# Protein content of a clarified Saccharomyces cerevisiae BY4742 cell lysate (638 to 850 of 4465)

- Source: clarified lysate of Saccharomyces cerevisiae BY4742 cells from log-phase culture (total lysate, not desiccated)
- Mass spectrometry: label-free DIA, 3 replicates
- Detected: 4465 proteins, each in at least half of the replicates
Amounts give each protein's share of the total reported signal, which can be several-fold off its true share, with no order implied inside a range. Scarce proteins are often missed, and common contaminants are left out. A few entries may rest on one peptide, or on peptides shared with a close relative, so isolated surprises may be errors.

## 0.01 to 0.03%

| gene | protein |
| --- | --- |
| AAH1 | Adenine deaminase |
| ACO2 | Homocitrate dehydratase, mitochondrial |
| ADE8 | Phosphoribosylglycinamide formyltransferase |
| AFG2 | ATPase family gene 2 protein |
| AIM9 | Altered inheritance of mitochondria protein 9, mitochondrial |
| ALB1 | Ribosome biogenesis protein ALB1 |
| APE1 | Vacuolar aminopeptidase 1 |
| ARC19 | Actin-related protein 2/3 complex subunit 4 |
| ARC35 | Actin-related protein 2/3 complex subunit 2 |
| ARC40 | Actin-related protein 2/3 complex subunit 1 |
| ARD1 | N-terminal acetyltransferase A complex catalytic subunit ARD1 |
| ARF1 | ADP-ribosylation factor 1 |
| ARG1 | Argininosuccinate synthase |
| ARG7 | Arginine biosynthesis bifunctional protein ArgJ, mitochondrial |
| ARO7 | Chorismate mutase |
| ASF1 | Histone chaperone ASF1 |
| BNA1 | 3-hydroxyanthranilate 3,4-dioxygenase |
| BNA6 | Nicotinate-nucleotide pyrophosphorylase [carboxylating] |
| BUD3 | Bud site selection protein 3 |
| CAF16 | CCR4-associated factor 16 |
| CAF20 | Cap-associated protein CAF20 |
| CAP1 | F-actin-capping protein subunit alpha |
| CAP2 | F-actin-capping protein subunit beta |
| CDC10 | Cell division control protein 10 |
| CDC11 | Cell division control protein 11 |
| CDC21 | Thymidylate synthase |
| CDC3 | Cell division control protein 3 |
| CHA1 | Catabolic L-serine/threonine dehydratase |
| CIC1 | Proteasome-interacting protein CIC1 |
| CKB2 | Casein kinase II subunit beta' |
| CMP2 | Serine/threonine-protein phosphatase 2B catalytic subunit A2 |
| CNS1 | Hsp70/Hsp90 co-chaperone CNS1 |
| COR1 | Cytochrome b-c1 complex subunit 1, mitochondrial |
| CPR6 | Peptidyl-prolyl cis-trans isomerase CPR6 |
| CRP1 | Cruciform DNA-recognizing protein 1 |
| DAM1 | DASH complex subunit DAM1 |
| DBP10 | ATP-dependent RNA helicase DBP10 |
| DDP1 | Diphosphoinositol polyphosphate phosphohydrolase DDP1 |
| DIS3 | Exosome complex exonuclease DIS3 |
| DPM1 | Dolichol-phosphate mannosyltransferase |
| DST1 | Transcription elongation factor S-II |
| DUR1,2 | Urea amidolyase |
| DUT1 | Deoxyuridine 5'-triphosphate nucleotidohydrolase |
| EBP2 | rRNA-processing protein EBP2 |
| EFM5 | Protein-lysine N-methyltransferase EFM5 |
| ELF1 | Transcription elongation factor 1 |
| ELP2 | Elongator complex protein 2 |
| ELP3 | Elongator complex protein 3 |
| ELP6 | Elongator complex protein 6 |
| EMG1 | Ribosomal RNA small subunit methyltransferase NEP1 |
| EMW1 | Essential for maintenance of the cell wall protein 1 |
| ENT3 | Epsin-3 |
| ERG11 | Lanosterol 14-alpha demethylase CYP51 |
| ERG6 | Sterol 24-C-methyltransferase ERG6 |
| ETR1 | Enoyl-[acyl-carrier-protein] reductase, mitochondrial |
| FAA1 | Long-chain-fatty-acid--CoA ligase 1 |
| FCY1 | Cytosine deaminase |
| FMP41 | Oxaloacetate tautomerase FMP41, mitochondrial |
| GAS3 | Probable 1,3-beta-glucanosyltransferase GAS3 |
| GBP2 | Serine/arginine (SR)-type shuttling mRNA binding protein GBP2 |
| GCD10 | tRNA (adenine(58)-N(1))-methyltransferase non-catalytic subunit TRM6 |
| GCD2 | Translation initiation factor eIF2B subunit delta |
| GCD6 | Translation initiation factor eIF2B subunit epsilon |
| GCS1 | ADP-ribosylation factor GTPase-activating protein GCS1 |
| GIM3 | Prefoldin subunit 4 |
| GIM5 | Prefoldin subunit 5 |
| GIR2 | Protein GIR2 |
| GLC7 | Serine/threonine-protein phosphatase PP1-2 |
| GNA1 | Glucosamine 6-phosphate N-acetyltransferase |
| GRX4 | Monothiol glutaredoxin-4 |
| GSP2 | GTP-binding nuclear protein GSP2/CNR2 |
| HCS1 | DNA polymerase alpha-associated DNA helicase A |
| HEK2 | Heterogeneous nuclear rnp K-like protein 2 |
| HEM13 | Oxygen-dependent coproporphyrinogen-III oxidase |
| HEM2 | Delta-aminolevulinic acid dehydratase |
| HIS7 | Imidazole glycerol phosphate synthase hisHF |
| HOM3 | Aspartokinase |
| HRP1 | Nuclear polyadenylated RNA-binding protein 4 |
| IDH1 | Isocitrate dehydrogenase [NAD] subunit 1, mitochondrial |
| IKI3 | Elongator complex protein 1 |
| IPI3 | Pre-rRNA-processing protein IPI3 |
| IRC24 | Benzil reductase ((S)-benzoin forming) IRC24 |
| KAP95 | Importin subunit beta-1 |
| KGD1 | 2-oxoglutarate dehydrogenase, mitochondrial |
| KRE2 | Glycolipid 2-alpha-mannosyltransferase |
| KRI1 | Protein KRI1 |
| KTR1 | Alpha-1,2 mannosyltransferase KTR1 |
| LAP2 | Leucine aminopeptidase 2 |
| LAP3 | Cysteine proteinase 1, mitochondrial |
| LEO1 | RNA polymerase-associated protein LEO1 |
| LSM6 | LSM complex subunit LSM6 |
| LSM7 | LSM complex subunit LSM7 |
| LSO2 | Protein LSO2 |
| MAE1 | NAD-dependent malic enzyme, mitochondrial |
| MAP2 | Methionine aminopeptidase 2 |
| MCD4 | GPI ethanolamine phosphate transferase 1 |
| MDH1 | Malate dehydrogenase, mitochondrial |
| MDH2 | Malate dehydrogenase, cytoplasmic |
| MDH3 | Malate dehydrogenase, peroxisomal |
| MDN1 | Midasin |
| MET22 | 3'(2'),5'-bisphosphate nucleotidase |
| MIX17 | Mitochondrial intermembrane space cysteine motif-containing protein MIX17 |
| MRPS16 | Small ribosomal subunit protein bS16m |
| MUM3 | Protein MUM3 |
| NAN1 | NET1-associated nuclear protein 1 |
| NDD1 | Nuclear division defective protein 1 |
| NHP6B | Non-histone chromosomal protein 6B |
| NMA111 | Pro-apoptotic serine protease NMA111 |
| NOP12 | Nucleolar protein 12 |
| NOP15 | Ribosome biogenesis protein 15 |
| NOP16 | Nucleolar protein 16 |
| NOP7 | Pescadillo homolog |
| NRP1 | Putative RNA-binding protein involved in heterochromatin assembly |
| NTH1 | Cytosolic neutral trehalase |
| PAN6 | Pantoate--beta-alanine ligase |
| PCM1 | Phosphoacetylglucosamine mutase |
| PDR5 | Pleiotropic ABC efflux transporter of multiple drugs |
| PDX3 | Pyridoxamine 5'-phosphate oxidase |
| PHO13 | 4-nitrophenylphosphatase |
| PHO2 | Regulatory protein PHO2 |
| PIR1 | Cell wall mannoprotein PIR1 |
| PLP2 | Phosducin-like protein 2 |
| PNO1 | Pre-rRNA-processing protein PNO1 |
| POB3 | FACT complex subunit POB3 |
| PPX1 | Polyphosphatase |
| PRB1 | Cerevisin |
| PRO1 | Glutamate 5-kinase |
| PRP43 | Pre-mRNA-splicing factor ATP-dependent RNA helicase PRP43 |
| PSE1 | Importin subunit beta-3 |
| PTC2 | Protein phosphatase 2C homolog 2 |
| PTC7 | Protein phosphatase 2C homolog 7, mitochondrial |
| PUP3 | Proteasome subunit beta type-3 |
| QCR2 | Cytochrome b-c1 complex subunit 2, mitochondrial |
| RAS2 | Ras-like protein 2 |
| RBG1 | Ribosome-interacting GTPase 1 |
| RDL1 | Thiosulfate:glutathione sulfurtransferase |
| RIX7 | Ribosome biogenesis ATPase RIX7 |
| RLP7 | Ribosome biogenesis protein RLP7 |
| RPA49 | DNA-directed RNA polymerase I subunit RPA49 |
| RPB5 | DNA-directed RNA polymerases I, II, and III subunit RPABC1 |
| RPC82 | DNA-directed RNA polymerase III subunit RPC3 |
| RPL15B | Large ribosomal subunit protein eL15B |
| RPN3 | 26S proteasome regulatory subunit RPN3 |
| RPN7 | 26S proteasome regulatory subunit RPN7 |
| RPO26 | DNA-directed RNA polymerases I, II, and III subunit RPABC2 |
| RPS10A | Small ribosomal subunit protein eS10A |
| RPS14B | Small ribosomal subunit protein uS11B |
| RPS22B | Small ribosomal subunit protein uS8B |
| RPT4 | 26S proteasome subunit RPT4 |
| RRB1 | Ribosome assembly protein RRB1 |
| RRP3 | ATP-dependent rRNA helicase RRP3 |
| RRP46 | Exosome complex component RRP46 |
| RSA4 | Ribosome assembly protein 4 |
| RSP5 | E3 ubiquitin-protein ligase RSP5 |
| SAP1 | Protein SAP1 |
| SDA1 | Protein SDA1 |
| SEC28 | Coatomer subunit epsilon |
| SEC65 | Signal recognition particle subunit SEC65 |
| SFB3 | SED5-binding protein 3 |
| SHP1 | UBX domain-containing protein 1 |
| SHS1 | Seventh homolog of septin 1 |
| SIT4 | Serine/threonine-protein phosphatase PP1-1 |
| SKP1 | Suppressor of kinetochore protein 1 |
| SLD3 | DNA replication regulator SLD3 |
| SLT2 | Mitogen-activated protein kinase SLT2/MPK1 |
| SNF4 | 5'-AMP-activated protein kinase subunit gamma |
| SPT16 | FACT complex subunit SPT16 |
| SPT6 | Transcription elongation factor SPT6 |
| SQT1 | Ribosome assembly protein SQT1 |
| SRP54 | Signal recognition particle subunit SRP54 |
| SSA4 | Heat shock protein SSA4 |
| SSO2 | Protein SSO2 |
| STO1 | Nuclear cap-binding protein complex subunit 1 |
| SUB1 | RNA polymerase II transcriptional coactivator SUB1 |
| SVF1 | Ceramide-binding protein SVF1 |
| TDA3 | Putative oxidoreductase TDA3 |
| THO1 | Protein THO1 |
| TIF4632 | Eukaryotic initiation factor 4F subunit p130 |
| TIM44 | Mitochondrial import inner membrane translocase subunit TIM44 |
| TIM8 | Mitochondrial import inner membrane translocase subunit TIM8 |
| TMA108 | Protein TMA108 |
| TMA16 | Translation machinery-associated protein 16 |
| TMA7 | Translation machinery-associated protein 7 |
| TPA1 | Prolyl 3,4-dihydroxylase TPA1 |
| TPS2 | Trehalose-phosphatase |
| TRM112 | Multifunctional methyltransferase subunit TRM112 |
| TSR1 | Ribosome biogenesis protein TSR1 |
| TUB3 | Tubulin alpha-3 chain |
| TUF1 | Elongation factor Tu, mitochondrial |
| TUM1 | Thiosulfate sulfurtransferase TUM1 |
| UBC1 | Ubiquitin-conjugating enzyme E2 1 |
| UBP3 | Ubiquitin carboxyl-terminal hydrolase 3 |
| UTP13 | U3 small nucleolar RNA-associated protein 13 |
| UTR1 | NAD(+) kinase |
| UTR2 | Congo red hypersensitive protein 2 |
| VTC2 | Vacuolar transporter chaperone complex subunit 2 |
| XRN1 | 5'-3' exoribonuclease 1 |
| YAR1 | Ankyrin repeat-containing protein YAR1 |
| YBL036C | Pyridoxal phosphate homeostasis protein |
| YBR053C | Uncharacterized protein YBR053C |
| YCR087C-A | UPF0743 protein YCR087C-A |
| YDL124W | NADPH-dependent alpha-keto amide reductase |
| YGL242C | Ankyrin repeat-containing protein YGL242C |
| YGR290W | Putative uncharacterized membrane protein YGR290W |
| YHM2 | Citrate/oxoglutarate carrier protein |
| YJL055W | LOG family protein YJL055W |
| YJL068C | S-formylglutathione hydrolase |
| YKR018C | IML2-like protein YKR018C |
| YMR027W | Damage-control phosphatase YMR027W |
| YPD1 | Phosphorelay intermediate protein YPD1 |
| YPT7 | Ypt/Rab-type GTPase YPT7 |
| ZPR1 | Zinc finger chaperone ZPR1 |
| ZTA1 | Probable quinone oxidoreductase |